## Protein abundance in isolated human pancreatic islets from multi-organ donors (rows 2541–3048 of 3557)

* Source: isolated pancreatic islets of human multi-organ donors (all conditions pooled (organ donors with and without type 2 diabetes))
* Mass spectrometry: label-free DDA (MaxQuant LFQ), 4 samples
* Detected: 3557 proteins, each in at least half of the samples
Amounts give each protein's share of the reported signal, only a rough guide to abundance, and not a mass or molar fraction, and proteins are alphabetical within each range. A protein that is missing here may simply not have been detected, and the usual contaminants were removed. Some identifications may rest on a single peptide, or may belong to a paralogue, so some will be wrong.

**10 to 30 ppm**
* A1CF (APOBEC1 complementation factor)
* AASDHPPT (L-aminoadipate-semialdehyde dehydrogenase-phosphopantetheinyl transferase)
* ABRAXAS2 (BRISC complex subunit Abraxas 2)
* ACAD8 (Isobutyryl-CoA dehydrogenase, mitochondrial)
* ACAD9 (Complex I assembly factor ACAD9, mitochondrial)
* ACSS1 (Acetyl-coenzyme A synthetase 2-like, mitochondrial)
* ACTC1 (Actin, alpha cardiac muscle 1)
* ACYP1 (Acylphosphatase-1)
* ADAMTSL2 (ADAMTS-like protein 2)
* ADGRG1 (Adhesion G-protein coupled receptor G1)
* AHCYL2 (Adenosylhomocysteinase 3)
* AKAIN1 (A-kinase anchor protein inhibitor 1)
* AKAP8 (A-kinase anchor protein 8)
* AKT1S1 (Proline-rich AKT1 substrate 1)
* ALG5 (Dolichyl-phosphate beta-glucosyltransferase)
* AMPH (Amphiphysin)
* ANKHD1 (Ankyrin repeat and KH domain-containing protein 1)
* AP2A1 (AP-2 complex subunit alpha-1)
* APOBEC2 (C->U-editing enzyme APOBEC-2)
* APOL2 (Apolipoprotein L2)
* APPL2 (DCC-interacting protein 13-beta)
* ARF5 (ADP-ribosylation factor 5)
* ARF6 (ADP-ribosylation factor 6)
* ARHGAP17 (Rho GTPase-activating protein 17)
* ARHGAP35 (Rho GTPase-activating protein 35)
* ARHGEF1 (Rho guanine nucleotide exchange factor 1)
* ARHGEF10L (Rho guanine nucleotide exchange factor 10-like protein)
* ARHGEF5 (Rho guanine nucleotide exchange factor 5)
* ARIH1 (E3 ubiquitin-protein ligase ARIH1)
* ARMCX3 (Armadillo repeat-containing X-linked protein 3)
* ASAP1 (Arf-GAP with SH3 domain, ANK repeat and PH domain-containing protein 1)
* ASPH (Aspartyl/asparaginyl beta-hydroxylase)
* BCL2L1 (Bcl-2-like protein 1)
* BDH2 (Dehydrogenase/reductase SDR family member 6)
* BID (BH3-interacting domain death agonist)
* BORCS7 (BLOC-1-related complex subunit 7)
* BPHL (Serine hydrolase BPHL)
* C12orf57 (Protein C10)
* C1R (Complement C1r subcomponent)
* C8B
* CA4 (Carbonic anhydrase 4)
* CASR (Extracellular calcium-sensing receptor)
* CAVIN3 (Caveolae-associated protein 3)
* CC2D1B (Coiled-coil and C2 domain-containing protein 1B)
* CCDC97 (Coiled-coil domain-containing protein 97)
* CD55 (Complement decay-accelerating factor)
* CD5L (CD5 antigen-like)
* CDH5 (Cadherin-5)
* CELF1 (CUGBP Elav-like family member 1)
* CEP170B (Centrosomal protein of 170 kDa protein B)
* CFHR1 (Complement factor H-related protein 1)
* CFI (Complement factor I)
* CFP (Properdin)
* CIB1 (Calcium and integrin-binding protein 1)
* CIC (Protein capicua homolog)
* CKMT2 (Creatine kinase S-type, mitochondrial)
* CLCC1 (Chloride channel CLIC-like protein 1)
* CMTR1 (Cap-specific mRNA (nucleoside-2'-O-)-methyltransferase 1)
* CNN2 (Calponin-2)
* CNOT1 (CCR4-NOT transcription complex subunit 1)
* CNOT3 (CCR4-NOT transcription complex subunit 3)
* COA3 (Cytochrome c oxidase assembly factor 3 homolog, mitochondrial)
* COG1 (Conserved oligomeric Golgi complex subunit 1)
* COMMD9 (COMM domain-containing protein 9)
* COPZ1 (Coatomer subunit zeta-1)
* CORO1C (Coronin-1C)
* CPSF7 (Cleavage and polyadenylation specificity factor subunit 7)
* CRELD1 (Protein disulfide isomerase CRELD1)
* CRYBA2 (Beta-crystallin A2)
* CSNK1A1/CSNK1A1L (Casein kinase I isoform alpha)
* CSNK2A2 (Casein kinase II subunit alpha')
* CSTF1 (Cleavage stimulation factor subunit 1)
* CTCF (Transcriptional repressor CTCF)
* CTSC (Dipeptidyl peptidase 1)
* CTSG (Cathepsin G)
* CUL2 (Cullin-2)
* CUX1 (Protein CASP)
* CYB561 (Transmembrane ascorbate-dependent reductase CYB561)
* DARS2 (Aspartate--tRNA ligase, mitochondrial)
* DAZAP1 (DAZ-associated protein 1)
* DCTN4 (Dynactin subunit 4)
* DCUN1D1 (DCN1-like protein 1)
* DDX23 (Probable ATP-dependent RNA helicase DDX23)
* DDX24 (ATP-dependent RNA helicase DDX24)
* DHRS4/DHRS4L1 (Dehydrogenase/reductase SDR family member 4)
* DIP2A (Disco-interacting protein 2 homolog A)
* DIS3L2 (DIS3-like exonuclease 2)
* DLG1 (Disks large homolog 1)
* DNAJB6 (DnaJ homolog subfamily B member 6)
* DNAJC1 (DnaJ homolog subfamily C member 1)
* DPF2 (Zinc finger protein ubi-d4)
* DPM3 (Dolichol-phosphate mannosyltransferase subunit 3)
* DYSF (Dysferlin)
* EBNA1BP2 (Probable rRNA-processing protein EBP2)
* ECE1 (Endothelin-converting enzyme 1)
* EGLN1 (Egl nine homolog 1)
* EI24 (Etoposide-induced protein 2.4 homolog)
* ELF1 (ETS-related transcription factor Elf-1)
* ELMOD2 (ELMO domain-containing protein 2)
* ELOA (Elongin-A)
* EMC1 (ER membrane protein complex subunit 1)
* ENO3 (Beta-enolase)
* EPDR1 (Mammalian ependymin-related protein 1)
* ERI3 (ERI1 exoribonuclease 3)
* ETHE1 (Persulfide dioxygenase ETHE1, mitochondrial)
* EXOC4 (Exocyst complex component 4)
* EXOC5 (Exocyst complex component 5)
* F13A1 (Coagulation factor XIII A chain)
* FAM50A/FAM50B (Protein FAM50A)
* FBXO22 (F-box only protein 22)
* FCSK (L-fucose kinase)
* FECH (Ferrochelatase, mitochondrial)
* FEN1 (Flap endonuclease 1)
* FHIT (Bis(5'-adenosyl)-triphosphatase)
* FIP1L1 (Pre-mRNA 3'-end-processing factor FIP1)
* FKBP15 (FK506-binding protein 15)
* FN3KRP (Ketosamine-3-kinase)
* FNTA (Protein farnesyltransferase/geranylgeranyltransferase type-1 subunit alpha)
* FUCA2 (Plasma alpha-L-fucosidase)
* FXR2 (RNA-binding protein FXR2)
* GAK (Cyclin-G-associated kinase)
* GALE (UDP-glucose 4-epimerase)
* GALK1 (Galactokinase)
* GALNT3 (Polypeptide N-acetylgalactosaminyltransferase 3)
* GAP43 (Neuromodulin)
* GATAD2A (Transcriptional repressor p66-alpha)
* GCH1 (GTP cyclohydrolase 1)
* GIT2 (ARF GTPase-activating protein GIT2)
* GM2A (Ganglioside GM2 activator)
* GNE (Bifunctional UDP-N-acetylglucosamine 2-epimerase/N-acetylmannosamine kinase)
* GOLIM4 (Golgi integral membrane protein 4)
* GPALPP1 (GPALPP motifs-containing protein 1)
* GPATCH8 (G patch domain-containing protein 8)
* GPKOW (G-patch domain and KOW motifs-containing protein)
* GTF2F1 (General transcription factor IIF subunit 1)
* HAX1 (HCLS1-associated protein X-1)
* HGD (Homogentisate 1,2-dioxygenase)
* HIKESHI (Protein Hikeshi)
* HLA-C (HLA class I histocompatibility antigen, C alpha chain)
* HLA-E (HLA class I histocompatibility antigen, alpha chain E)
* HOGA1 (4-hydroxy-2-oxoglutarate aldolase, mitochondrial)
* HOOK1 (Protein Hook homolog 1)
* HPR (Haptoglobin-related protein)
* HTRA2 (Serine protease HTRA2, mitochondrial)
* HYI (Putative hydroxypyruvate isomerase)
* HYPK (Huntingtin-interacting protein K)
* IAPP (Islet amyloid polypeptide)
* IDH3G (Isocitrate dehydrogenase [NAD] subunit gamma, mitochondrial)
* IDI1 (Isopentenyl-diphosphate Delta-isomerase 1)
* IDUA (Alpha-L-iduronidase)
* IFT27 (Intraflagellar transport protein 27 homolog)
* IGHV3OR16-9 (Immunoglobulin heavy variable 3/OR16-9 (non-functional))
* ILKAP (Integrin-linked kinase-associated serine/threonine phosphatase 2C)
* INA (Alpha-internexin)
* INF2 (Inverted formin-2)
* INPP1 (Inositol polyphosphate 1-phosphatase)
* IPO4 (Importin-4)
* IRS2 (Insulin receptor substrate 2)
* ISOC2 (Isochorismatase domain-containing protein 2)
* ITGA3 (Integrin alpha-3)
* ITGB4 (Integrin beta-4)
* JCAD (Junctional cadherin 5-associated protein)
* KHDRBS3 (KH domain-containing, RNA-binding, signal transduction-associated protein 3)
* KIAA1143 (Uncharacterized protein KIAA1143)
* KIF1A (Kinesin-like protein KIF1A)
* KRAS (GTPase KRas)
* LACTB2 (Endoribonuclease LACTB2)
* LAMB1 (Laminin subunit beta-1)
* LANCL2 (LanC-like protein 2)
* LARP4 (La-related protein 4)
* LEO1 (RNA polymerase-associated protein LEO1)
* LGALSL (Galectin-related protein)
* LIMD1 (LIM domain-containing protein 1)
* LIMS1 (LIM and senescent cell antigen-like-containing domain protein 1)
* LLPH (Protein LLP homolog)
* LYRM7 (Complex III assembly factor LYRM7)
* MADD (MAP kinase-activating death domain protein)
* MAN1C1 (Mannosyl-oligosaccharide 1,2-alpha-mannosidase IC)
* MARK3 (MAP/microtubule affinity-regulating kinase 3)
* MBD1 (Methyl-CpG-binding domain protein 1)
* MBNL2 (Muscleblind-like protein 2)
* MCMBP (Mini-chromosome maintenance complex-binding protein)
* MDK (Midkine)
* ME1 (NADP-dependent malic enzyme)
* METTL26 (Methyltransferase-like 26)
* MGAT2 (Alpha-1,6-mannosyl-glycoprotein 2-beta-N-acetylglucosaminyltransferase)
* MICAL3 ([F-actin]-monooxygenase MICAL3)
* MINDY1 (Ubiquitin carboxyl-terminal hydrolase MINDY-1)
* MON2 (Protein MON2 homolog)
* MRPL17 (Large ribosomal subunit protein bL17m)
* MRPL50 (Large ribosomal subunit protein mL50)
* MTA2 (Metastasis-associated protein MTA2)
* MTHFS (5-formyltetrahydrofolate cyclo-ligase)
* MTSS1 (Protein MTSS 1)
* MVK (Mevalonate kinase)
* MYH11 (Myosin-11)
* MYO5A (Unconventional myosin-Va)
* MYOM1 (Myomesin-1)
* MYOM3 (Myomesin-3)
* NAA38 (N-alpha-acetyltransferase 38, NatC auxiliary subunit)
* NAV1 (Neuron navigator 1)
* NBL1 (Neuroblastoma suppressor of tumorigenicity 1)
* NBN (Nibrin)
* NCALD (Neurocalcin-delta)
* NCAM1 (Neural cell adhesion molecule 1)
* NCOR2 (Nuclear receptor corepressor 2)
* NDUFA12 (NADH dehydrogenase [ubiquinone] 1 alpha subcomplex subunit 12)
* NDUFA9 (NADH dehydrogenase [ubiquinone] 1 alpha subcomplex subunit 9, mitochondrial)
* NDUFS8 (NADH dehydrogenase [ubiquinone] iron-sulfur protein 8, mitochondrial)
* NECTIN1 (Nectin-1)
* NEDD4L (E3 ubiquitin-protein ligase NEDD4-like)
* NELFE (Negative elongation factor E)
* NFXL1 (NF-X1-type zinc finger protein NFXL1)
* NHP2 (H/ACA ribonucleoprotein complex subunit 2)
* NHSL3 (NHS-like protein 3)
* NSRP1 (Nuclear speckle splicing regulatory protein 1)
* NT5C2 (Cytosolic purine 5'-nucleotidase)
* NUBP1 (Cytosolic Fe-S cluster assembly factor NUBP1)
* NUP54 (Nucleoporin p54)
* OCLN (Occludin)
* OXCT1 (Succinyl-CoA:3-ketoacid coenzyme A transferase 1, mitochondrial)
* PABIR1 (PPP2R1A-PPP2R2A-interacting phosphatase regulator 1)
* PACSIN3 (Protein kinase C and casein kinase substrate in neurons protein 3)
* PAK3 (Serine/threonine-protein kinase PAK 3)
* PANK4 (4'-phosphopantetheine phosphatase)
* PAPPA2 (Pappalysin-2)
* PAWR (PRKC apoptosis WT1 regulator protein)
* PC (Pyruvate carboxylase, mitochondrial)
* PCNA (Proliferating cell nuclear antigen)
* PDE4DIP (Myomegalin)
* PDHX (Pyruvate dehydrogenase protein X component, mitochondrial)
* PDK3 ([Pyruvate dehydrogenase (acetyl-transferring)] kinase isozyme 3, mitochondrial)
* PELP1 (Proline-, glutamic acid- and leucine-rich protein 1)
* PGLYRP2 (N-acetylmuramoyl-L-alanine amidase)
* PHACTR4 (Phosphatase and actin regulator 4)
* PHYHIPL (Phytanoyl-CoA hydroxylase-interacting protein-like)
* PIP4K2C (Phosphatidylinositol 5-phosphate 4-kinase type-2 gamma)
* PIR (Pirin)
* PJA2 (E3 ubiquitin-protein ligase Praja-2)
* PKN2 (Serine/threonine-protein kinase N2)
* PLBD2 (Putative phospholipase B-like 2)
* PLEKHA5 (Pleckstrin homology domain-containing family A member 5)
* PMPCA (Mitochondrial-processing peptidase subunit alpha)
* PMPCB (Mitochondrial-processing peptidase subunit beta)
* POLR1D (DNA-directed RNA polymerases I and III subunit RPAC2)
* POLR2B (DNA-directed RNA polymerase II subunit RPB2)
* PPID (Peptidyl-prolyl cis-trans isomerase D)
* PPIG (Peptidyl-prolyl cis-trans isomerase G)
* PPP1R11 (E3 ubiquitin-protein ligase PPP1R11)
* PPP4R3A (Serine/threonine-protein phosphatase 4 regulatory subunit 3A)
* PRP4K (Serine/threonine-protein kinase PRP4 homolog)
* PRPS2 (Ribose-phosphate pyrophosphokinase 2)
* PRUNE2 (Protein prune homolog 2)
* PTK2 (Focal adhesion kinase 1)
* PTPRJ (Receptor-type tyrosine-protein phosphatase eta)
* PYCR1 (Pyrroline-5-carboxylate reductase 1, mitochondrial)
* RAB35 (Ras-related protein Rab-35)
* RAB4A (Ras-related protein Rab-4A)
* RABEP1 (Rab GTPase-binding effector protein 1)
* RABL3 (Rab-like protein 3)
* RAI1 (Retinoic acid-induced protein 1)
* RALBP1 (RalA-binding protein 1)
* RAMAC (RNA guanine-N7 methyltransferase activating subunit)
* RCC2 (Protein RCC2)
* RCN2 (Reticulocalbin-2)
* RDH14 (Retinol dehydrogenase 14)
* RELCH (RAB11-binding protein RELCH)
* RFX1 (MHC class II regulatory factor RFX1)
* RHEB (GTP-binding protein Rheb)
* RING1 (E3 ubiquitin-protein ligase RING1)
* RRAGA/RRAGB (Ras-related GTP-binding protein A)
* RRAGC (Ras-related GTP-binding protein C)
* RRP1B (Ribosomal RNA processing protein 1 homolog B)
* RTCA (RNA 3'-terminal phosphate cyclase)
* RTF1 (RNA polymerase-associated protein RTF1 homolog)
* RUFY3 (Protein RUFY3)
* RUSF1 (RUS family member 1)
* S100A9 (Protein S100-A9)
* SAP130 (Histone deacetylase complex subunit SAP130)
* SCAF11 (Protein SCAF11)
* SCYL1 (N-terminal kinase-like protein)
* SEC11C (Signal peptidase complex catalytic subunit SEC11C)
* SEC24A (Protein transport protein Sec24A)
* SEPTIN8 (Septin-8)
* SERINC1 (Serine incorporator 1)
* SERPINE2 (Glia-derived nexin)
* SERPINF2 (Alpha-2-antiplasmin)
* SEZ6L2 (Seizure 6-like protein 2)
* SFXN1 (Sideroflexin-1)
* SGSH (N-sulphoglucosamine sulphohydrolase)
* SHC1 (SHC-transforming protein 1)
* SHPK (Sedoheptulokinase)
* SIN3A (Paired amphipathic helix protein Sin3a)
* SLC25A5 (ADP/ATP translocase 2)
* SLC30A8 (Proton-coupled zinc antiporter SLC30A8)
* SLC39A7 (Zinc transporter SLC39A7)
* SLC39A9 (Zinc transporter ZIP9)
* SLC7A2 (Cationic amino acid transporter 2)
* SLC7A8 (Large neutral amino acids transporter small subunit 2)
* SMAP2 (Stromal membrane-associated protein 2)
* SMYD5 (Protein-lysine N-trimethyltransferase SMYD5)
* SNAP23 (Synaptosomal-associated protein 23)
* SNAP91 (Clathrin coat assembly protein AP180)
* SNAPIN (SNARE-associated protein Snapin)
* SNRPE (Small nuclear ribonucleoprotein E)
* SNTB2 (Beta-2-syntrophin)
* SNX5 (Sorting nexin-5)
* SNX6 (Sorting nexin-6)
* SPEN (Msx2-interacting protein)
* SPTBN2 (Spectrin beta chain, non-erythrocytic 2)
* SRC (Proto-oncogene tyrosine-protein kinase Src)
* SREK1 (Splicing regulatory glutamine/lysine-rich protein 1)
* SRP19 (Signal recognition particle 19 kDa protein)
* STT3B (Dolichyl-diphosphooligosaccharide--protein glycosyltransferase subunit STT3B)
* STX16 (Syntaxin-16)
* STX5 (Syntaxin-5)
* STXBP2 (Syntaxin-binding protein 2)
* STXBP3 (Syntaxin-binding protein 3)
* SUPT16H (FACT complex subunit SPT16)
* SUSD2 (Sushi domain-containing protein 2)
* SWAP70 (Switch-associated protein 70)
* SYMPK (Symplekin)
* SYNE1 (Nesprin-1)
* SYNJ2 (Synaptojanin-2)
* SYNM (Synemin)
* SYTL1 (Synaptotagmin-like protein 1)
* TACC2 (Transforming acidic coiled-coil-containing protein 2)
* TACO1 (Translational activator of cytochrome c oxidase 1)
* TBC1D10B (TBC1 domain family member 10B)
* TBC1D17 (TBC1 domain family member 17)
* TBL1XR1/TBL1X (F-box-like/WD repeat-containing protein TBL1XR1)
* TGFB1I1 (Transforming growth factor beta-1-induced transcript 1 protein)
* THBD (Thrombomodulin)
* THNSL1 (Threonine synthase-like 1)
* THOP1 (Thimet oligopeptidase)
* THYN1 (Thymocyte nuclear protein 1)
* TIMP2 (Metalloproteinase inhibitor 2)
* TJP3 (Tight junction protein ZO-3)
* TM9SF1 (Transmembrane 9 superfamily member 1)
* TNS3 (Tensin-3)
* TOMM22 (Mitochondrial import receptor subunit TOM22 homolog)
* TOX4/TOX3 (TOX high mobility group box family member 4)
* TP53RK (EKC/KEOPS complex subunit TP53RK)
* TRIP10 (Cdc42-interacting protein 4)
* TRMT112 (Multifunctional methyltransferase subunit TRM112-like protein)
* TSG101 (Tumor susceptibility gene 101 protein)
* TXNRD2 (Thioredoxin reductase 2, mitochondrial)
* UBFD1 (Ubiquitin domain-containing protein UBFD1)
* USP39 (Ubiquitin carboxyl-terminal hydrolase 39)
* USP8 (Ubiquitin carboxyl-terminal hydrolase 8)
* VCPIP1 (Deubiquitinating protein VCPIP1)
* VPS25 (Vacuolar protein-sorting-associated protein 25)
* VTI1A (Vesicle transport through interaction with t-SNAREs homolog 1A)
* VWF (von Willebrand factor)
* WASHC5 (WASH complex subunit 5)
* WDR11 (WD repeat-containing protein 11)
* WDR13 (WD repeat-containing protein 13)
* WDR82 (WD repeat-containing protein 82)
* WDR91 (WD repeat-containing protein 91)
* WIZ (Protein Wiz)
* YAP1 (Transcriptional coactivator YAP1)
* YY1 (Transcriptional repressor protein YY1)
* ZC2HC1A (Zinc finger C2HC domain-containing protein 1A)
* ZC3H13 (Zinc finger CCCH domain-containing protein 13)
* ZC3HC1 (Zinc finger C3HC-type protein 1)
* ZDHHC5 (Palmitoyltransferase ZDHHC5)
* ZFP36L1 (mRNA decay activator protein ZFP36L1)
* ZFYVE19 (Abscission/NoCut checkpoint regulator)
* ZNRF2 (E3 ubiquitin-protein ligase ZNRF2)
* ZPR1 (Zinc finger protein ZPR1)

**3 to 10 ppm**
* ABHD11 (sn-1-specific diacylglycerol lipase ABHD11)
* ABHD12 (Lysophosphatidylserine lipase ABHD12)
* ADNP (Activity-dependent neuroprotector homeobox protein)
* ADSS2 (Adenylosuccinate synthetase isozyme 2)
* AFF4 (AF4/FMR2 family member 4)
* AIDA (Axin interactor, dorsalization-associated protein)
* AMACR (Alpha-methylacyl-CoA racemase)
* APIP (Methylthioribulose-1-phosphate dehydratase)
* APOOL (MICOS complex subunit MIC27)
* ARHGEF7 (Rho guanine nucleotide exchange factor 7)
* ARID1A (AT-rich interactive domain-containing protein 1A)
* ARMC1 (Armadillo repeat-containing protein 1)
* ATG5 (Autophagy protein 5)
* ATG9A (Autophagy-related protein 9A)
* ATP1B3 (Sodium/potassium-transporting ATPase subunit beta-3)
* B3GAT3 (Galactosylgalactosylxylosylprotein 3-beta-glucuronosyltransferase 3)
* BAG5 (BAG family molecular chaperone regulator 5)
* BAIAP2L1 (BAR/IMD domain-containing adapter protein 2-like 1)
* BUD31 (Protein BUD31 homolog)
* C11orf52 (Uncharacterized protein C11orf52)
* C8A (Complement component C8 alpha chain)
* CA1 (Carbonic anhydrase 1)
* CA8 (Carbonic anhydrase-related protein)
* CASC3 (Protein CASC3)
* CBR4 (3-oxoacyl-[acyl-carrier-protein] reductase)
* CBX6 (Chromobox protein homolog 6)
* CCDC186 (Coiled-coil domain-containing protein 186)
* CHMP2A (Charged multivesicular body protein 2a)
* CLPTM1 (Putative lipid scramblase CLPTM1)
* COMTD1 (Catechol O-methyltransferase domain-containing protein 1)
* CTH (Cystathionine gamma-lyase)
* CTNNBL1 (Beta-catenin-like protein 1)
* CYGB (Cytoglobin)
* DAP3 (Small ribosomal subunit protein mS29)
* DCTN3 (Dynactin subunit 3)
* DGLUCY (D-glutamate cyclase, mitochondrial)
* DNAJC13 (DnaJ homolog subfamily C member 13)
* EIPR1 (EARP and GARP complex-interacting protein 1)
* ELP3 (Elongator complex protein 3)
* ENPEP (Glutamyl aminopeptidase)
* EXOC1 (Exocyst complex component 1)
* FAM120B (Constitutive coactivator of peroxisome proliferator-activated receptor gamma)
* FBLL1 (RNA 2'-O-methyltransferase FBLL1)
* FHL3 (Four and a half LIM domains protein 3)
* FOSB (Protein FosB)
* GALNS (N-acetylgalactosamine-6-sulfatase)
* GLTP (Glycolipid transfer protein)
* GSTT2B/GSTT2 (Glutathione S-transferase theta-2B)
* GSTZ1 (Maleylacetoacetate isomerase)
* GTF3C1 (General transcription factor 3C polypeptide 1)
* HBD (Hemoglobin subunit delta)
* HDHD3 (Haloacid dehalogenase-like hydrolase domain-containing protein 3)
* HMBS (Porphobilinogen deaminase)
* HMG20A (High mobility group protein 20A)
* ICA1 (Islet cell autoantigen 1)
* ITPRID2 (Protein ITPRID2)
* KAT7 (Histone acetyltransferase KAT7)
* KDM3B (Lysine-specific demethylase 3B)
* KLHL40 (Kelch-like protein 40)
* KPNA6/KPNA5 (Importin subunit alpha-7)
* LAMA2 (Laminin subunit alpha-2)
* LCLAT1 (Lysocardiolipin acyltransferase 1)
* LIG3 (DNA ligase 3)
* LMTK2 (Serine/threonine-protein kinase LMTK2)
* LSM2 (U6 snRNA-associated Sm-like protein LSm2)
* MAN1B1 (Endoplasmic reticulum mannosyl-oligosaccharide 1,2-alpha-mannosidase)
* MARCKSL1 (MARCKS-related protein)
* MAX (Protein max)
* MFF (Mitochondrial fission factor)
* MMAB (Corrinoid adenosyltransferase MMAB)
* MPHOSPH10 (U3 small nucleolar ribonucleoprotein protein MPP10)
* MRPL14 (Large ribosomal subunit protein uL14m)
* MRPS31 (Small ribosomal subunit protein mS31)
* MSH6 (DNA mismatch repair protein Msh6)
* MTMR9 (Myotubularin-related protein 9)
* MTX1 (Metaxin-1)
* MYH7 (Myosin-7)
* MYL11 (Myosin regulatory light chain 11)
* NBAS (NBAS subunit of NRZ tethering complex)
* NDUFC2 (NADH dehydrogenase [ubiquinone] 1 subunit C2)
* NMNAT1 (Nicotinamide/nicotinic acid mononucleotide adenylyltransferase 1)
* NT5C (5'(3')-deoxyribonucleotidase, cytosolic type)
* NUPR1 (Nuclear protein 1)
* OBSCN (Obscurin)
* OGFR (Opioid growth factor receptor)
* PAIP2B (Polyadenylate-binding protein-interacting protein 2B)
* PAXX (Protein PAXX)
* PI4KB (Phosphatidylinositol 4-kinase beta)
* PLOD3 (Multifunctional procollagen lysine hydroxylase and glycosyltransferase LH3)
* POFUT2 (GDP-fucose protein O-fucosyltransferase 2)
* POGLUT1 (Protein O-glucosyltransferase 1)
* POLR1C (DNA-directed RNA polymerases I and III subunit RPAC1)
* POLR1G (DNA-directed RNA polymerase I subunit RPA34)
* PPP6R1 (Serine/threonine-protein phosphatase 6 regulatory subunit 1)
* PRKAB1 (5'-AMP-activated protein kinase subunit beta-1)
* PTPN12 (Tyrosine-protein phosphatase non-receptor type 12)
* PVR (Poliovirus receptor)
* RBKS (Ribokinase)
* RBM26 (RNA-binding protein 26)
* RBM28 (RNA-binding protein 28)
* RBMXL1 (RNA binding motif protein, X-linked-like-1)
* RCC1 (Regulator of chromosome condensation)
* RNF40 (E3 ubiquitin-protein ligase BRE1B)
* RSF1 (Remodeling and spacing factor 1)
* RYR1 (Ryanodine receptor 1)
* SCAF4 (SR-related and CTD-associated factor 4)
* SEH1L (Nucleoporin SEH1)
* SERPINA6 (Corticosteroid-binding globulin)
* SERPINB8 (Serpin B8)
* SGPL1 (Sphingosine-1-phosphate lyase 1)
* SLC25A11 (Mitochondrial 2-oxoglutarate/malate carrier protein)
* SLC35A4 (SLC35A4 upstream open reading frame protein)
* SLC37A4 (Glucose-6-phosphate exchanger SLC37A4)
* SMARCE1 (SWI/SNF-related matrix-associated actin-dependent regulator of chromatin subfamily E member 1)
* SPRYD4 (SPRY domain-containing protein 4)
* SS18 (Protein SSXT)
* STK39 (STE20/SPS1-related proline-alanine-rich protein kinase)
* STX8 (Syntaxin-8)
* SUGP1 (SURP and G-patch domain-containing protein 1)
* SUPT6H (Transcription elongation factor SPT6)
* TFPI2 (Tissue factor pathway inhibitor 2)
* TIAL1 (Nucleolysin TIAR)
* TM4SF1 (Transmembrane 4 L6 family member 1)
* TMED5 (Transmembrane emp24 domain-containing protein 5)
* TMEM165 (Putative divalent cation/proton antiporter TMEM165)
* TMEM63C (Osmosensitive cation channel TMEM63C)
* TMEM87B (Transmembrane protein 87B)
* TNFAIP8 (Tumor necrosis factor alpha-induced protein 8)
* TPRN (Taperin)
* TVP23C (Golgi apparatus membrane protein TVP23 homolog C)
* UBE4A (Ubiquitin conjugation factor E4 A)
* UPF2 (Regulator of nonsense transcripts 2)
* URI1 (Unconventional prefoldin RPB5 interactor 1)
* VAV2 (Guanine nucleotide exchange factor VAV2)
* WAPL (Wings apart-like protein homolog)
* YIPF5 (Protein YIPF5)
* ZC3H18 (Zinc finger CCCH domain-containing protein 18)
* ZFYVE16 (Zinc finger FYVE domain-containing protein 16)